Title: Macaca fascicularis ADI1 – Acireductone dioxygenase

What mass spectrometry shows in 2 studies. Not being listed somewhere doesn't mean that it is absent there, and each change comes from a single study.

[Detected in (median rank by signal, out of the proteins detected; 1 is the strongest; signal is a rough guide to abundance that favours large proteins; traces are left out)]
* liver [rank 1200 of 4300 (1 study)]
* spinal cord [rank 1900 of 5200 (1 study)]
* cerebral cortex [rank 3000 of 5300 (1 study)]